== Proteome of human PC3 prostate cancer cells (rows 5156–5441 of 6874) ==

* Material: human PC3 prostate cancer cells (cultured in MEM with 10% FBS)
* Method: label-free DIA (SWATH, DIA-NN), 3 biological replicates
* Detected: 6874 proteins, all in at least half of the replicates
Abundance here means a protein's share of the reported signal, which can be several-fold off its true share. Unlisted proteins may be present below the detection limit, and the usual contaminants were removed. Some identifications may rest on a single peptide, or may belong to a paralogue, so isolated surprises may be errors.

rank	gene	share (ppm)	detected_in
5156	LAGE3	15	3/3
5157	LSM5	15	3/3
5158	CASP4	15	3/3
5159	MICAL2	15	3/3
5160	DHX37	15	3/3
5161	LCN2	15	3/3
5162	ROR1	15	3/3
5163	PPIL4	15	3/3
5164	PLEKHA2	15	3/3
5165	RNF220	15	3/3
5166	TNFRSF10B	15	3/3
5167	ZNF592	15	3/3
5168	OSTM1	15	3/3
5169	EEF1AKMT4	15	3/3
5170	MPHOSPH8	15	3/3
5171	PI4K2B	15	3/3
5172	UQCC5	15	3/3
5173	ATG12	15	3/3
5174	RTKN	15	3/3
5175	DDX59	15	3/3
5176	ISY1	15	3/3
5177	B3GNT5	15	3/3
5178	B3GLCT	15	3/3
5179	HDAC3	15	3/3
5180	DESI1	15	3/3
5181	MT-ND6	15	3/3
5182	PRR11	15	3/3
5183	PHF10	15	3/3
5184	DVL2	15	3/3
5185	DOCK9	15	3/3
5186	DIPK2A	15	3/3
5187	PIK3R1	15	3/3
5188	CARMIL2	15	3/3
5189	TUBGCP5	15	3/3
5190	FAM193A	15	3/3
5191	KLHL9	15	3/3
5192	GINS3	15	3/3
5193	RBM24	15	3/3
5194	HSD17B8	15	3/3
5195	ADAM17	15	3/3
5196	AAGAB	15	3/3
5197	MED18	15	3/3
5198	SMPDL3A	15	3/3
5199	PLCD1	15	3/3
5200	DENND4C	15	3/3
5201	MAPT	15	3/3
5202	KLC4	15	3/3
5203	PPP1R16A	15	3/3
5204	TRIM59	15	3/3
5205	FLVCR1	15	3/3
5206	TTK	15	3/3
5207	EHD3	15	3/3
5208	POLA1	15	3/3
5209	IMPACT	15	3/3
5210	NUDT14	15	3/3
5211	SYF2	15	3/3
5212	YEATS4	15	3/3
5213	PEDS1	15	3/3
5214	USP11	15	3/3
5215	UBE2F	15	3/3
5216	UBP1	15	3/3
5217	UTP4	15	3/3
5218	TBX3	15	3/3
5219	SLC25A46	15	3/3
5220	CHKA	15	3/3
5221	CFAP36	15	3/3
5222	QSOX2	15	3/3
5223	PLEKHA6	15	3/3
5224	TRMT61A	15	3/3
5225	GALNT4	15	3/3
5226	CHD2	15	3/3
5227	TRMT1L	15	3/3
5228	BPTF	15	3/3
5229	TRIM38	15	3/3
5230	MED25	15	3/3
5231	POT1	15	3/3
5232	ABLIM3	15	3/3
5233	GTF2H1	15	3/3
5234	TMSB4X	15	3/3
5235	MT-ND5	15	3/3
5236	TRMU	15	3/3
5237	ARB2A	15	3/3
5238	EZH2	15	3/3
5239	TMEM185B	15	3/3
5240	TMCC3	15	3/3
5241	LPXN	15	3/3
5242	SETD1A	15	3/3
5243	GINS1	15	3/3
5244	FZD8	15	3/3
5245	TTC7B	15	3/3
5246	B4GALT7	15	3/3
5247	NFKBIA	15	3/3
5248	PHLDB1	15	3/3
5249	CPEB4	15	3/3
5250	ITGB2	15	3/3
5251	TADA1	15	3/3
5252	REEP4	15	3/3
5253	DMXL1	15	3/3
5254	RAB11A	14	3/3
5255	MBOAT2	14	3/3
5256	MZT2B	14	3/3
5257	HDAC7	14	3/3
5258	MGRN1	14	3/3
5259	WDR74	14	3/3
5260	POP7	14	3/3
5261	ASMTL	14	3/3
5262	MAEA	14	3/3
5263	COMMD1	14	3/3
5264	OCLN	14	3/3
5265	STAT6	14	3/3
5266	TRPC4AP	14	3/3
5267	KIAA1191	14	3/3
5268	MDC1	14	3/3
5269	MTFP1	14	3/3
5270	CD320	14	3/3
5271	MICALL1	14	3/3
5272	UQCC6	14	3/3
5273	FANCD2	14	3/3
5274	REPS1	14	3/3
5275	FBXO42	14	3/3
5276	FAF1	14	3/3
5277	PEX19	14	3/3
5278	ARSB	14	3/3
5279	BORCS5	14	3/3
5280	TCP11L1	14	3/3
5281	DOCK6	14	3/3
5282	GLA	14	3/3
5283	NAB2	14	3/3
5284	CPSF4	14	3/3
5285	CEP55	14	3/3
5286	PPP2R5B	14	3/3
5287	WDR76	14	3/3
5288	SLC25A44	14	3/3
5289	SUZ12	14	3/3
5290	CIAO2A	14	3/3
5291	PIK3CB	14	3/3
5292	TMEM135	14	3/3
5293	RABEPK	14	3/3
5294	HIRIP3	14	3/3
5295	PAK1	14	3/3
5296	MAP7D1	14	3/3
5297	AFDN	14	3/3
5298	FOXP1	14	3/3
5299	TTYH3	14	3/3
5300	USP28	14	3/3
5301	ZNG1A	14	3/3
5302	COL13A1	14	3/3
5303	TAF9	14	3/3
5304	ABHD3	14	3/3
5305	POGZ	14	3/3
5306	PEX11G	14	3/3
5307	PHYH	14	3/3
5308	SIRT1	14	3/3
5309	MAPKAP1	14	3/3
5310	MAP4K2	14	3/3
5311	MALT1	14	3/3
5312	B4GALT4	14	3/3
5313	CASTOR2	14	3/3
5314	MED12	14	3/3
5315	ICOSLG	14	3/3
5316	TRAPPC11	14	3/3
5317	ARMH3	14	3/3
5318	GDPD1	14	3/3
5319	ADGRF1	14	3/3
5320	ATPAF2	14	3/3
5321	RGL2	14	3/3
5322	NUDT12	14	3/3
5323	IFT172	14	3/3
5324	LGALS8	14	3/3
5325	CDH3	14	3/3
5326	RIOK1	14	3/3
5327	UPF3B	14	3/3
5328	UBAC1	14	3/3
5329	SPEN	14	3/3
5330	TTPAL	14	3/3
5331	TMEM126B	14	3/3
5332	LTBP1	14	3/3
5333	NAGA	14	3/3
5334	TACC3	14	3/3
5335	MLF2	14	3/3
5336	ARHGAP24	14	3/3
5337	TACSTD2	14	3/3
5338	SH3BGRL2	14	3/3
5339	CIAO3	14	3/3
5340	DIP2A	14	3/3
5341	DMAP1	14	3/3
5342	NUDT19	14	3/3
5343	FAM117B	14	3/3
5344	AP4S1	14	3/3
5345	WNK4	14	3/3
5346	IDUA	14	3/3
5347	EVI5L	14	3/3
5348	NFATC2	14	3/3
5349	ST3GAL4	14	3/3
5350	CEP192	14	3/3
5351	APPBP2	14	3/3
5352	KBTBD2	14	3/3
5353	CKS2	14	3/3
5354	NAAA	14	3/3
5355	BCR	14	3/3
5356	DSN1	14	3/3
5357	PIAS2	14	3/3
5358	CEP131	14	3/3
5359	NDUFA7	14	3/3
5360	RBBP6	14	3/3
5361	ARVCF	14	3/3
5362	ACSS1	14	3/3
5363	SYT16	14	3/3
5364	USP3	14	3/3
5365	CTU2	14	3/3
5366	BPGM	14	3/3
5367	TFE3	14	3/3
5368	QRSL1	14	3/3
5369	CWC25	14	2/3
5370	MRPL34	14	3/3
5371	ANO1	14	3/3
5372	AP1G2	14	3/3
5373	CTNNAL1	14	3/3
5374	TNK1	14	3/3
5375	MAFG	14	3/3
5376	GRB7	14	3/3
5377	AIG1	14	3/3
5378	ETFRF1	14	3/3
5379	MED15	14	3/3
5380	GMPR	14	3/3
5381	DMXL2	14	3/3
5382	POLE	14	3/3
5383	PEX6	14	3/3
5384	GPATCH4	14	3/3
5385	MECP2	14	3/3
5386	AKAP10	14	3/3
5387	MYO5B	13	3/3
5388	PTPN14	13	3/3
5389	MEAF6	13	3/3
5390	SMARCA2	13	3/3
5391	RBMX2	13	3/3
5392	NHSL3	13	3/3
5393	SPECC1	13	3/3
5394	GOLGA1	13	3/3
5395	TMEM62	13	3/3
5396	CTDSP1	13	3/3
5397	SNX13	13	3/3
5398	KLC3	13	3/3
5399	NEMP1	13	3/3
5400	SPIN1	13	3/3
5401	TECPR2	13	3/3
5402	DENND6A	13	3/3
5403	EXOG	13	3/3
5404	GBP4	13	3/3
5405	MORC2	13	3/3
5406	FNDC3A	13	3/3
5407	KIF20A	13	3/3
5408	AP5S1	13	3/3
5409	MLST8	13	3/3
5410	FAM83D	13	3/3
5411	DNMBP	13	3/3
5412	SMPD1	13	3/3
5413	IFT70A	13	3/3
5414	C7orf25	13	3/3
5415	TMEM168	13	3/3
5416	INPP5F	13	3/3
5417	CHD1L	13	3/3
5418	CNOT6	13	3/3
5419	POLR3D	13	3/3
5420	RBMS2	13	3/3
5421	CHCHD6	13	3/3
5422	GPALPP1	13	3/3
5423	EXOC6	13	3/3
5424	MPC1	13	3/3
5425	MTFMT	13	3/3
5426	PRPF18	13	3/3
5427	GINS4	13	3/3
5428	KANK1	13	3/3
5429	CD58	13	3/3
5430	TSC22D1	13	3/3
5431	BBS2	13	3/3
5432	CAAP1	13	3/3
5433	USP30	13	3/3
5434	NOVA1	13	3/3
5435	ADPRH	13	3/3
5436	MED13	13	3/3
5437	CCNC	13	3/3
5438	INTS6	13	3/3
5439	GNA12	13	3/3
5440	CYP27A1	13	3/3
5441	BRD3	13	3/3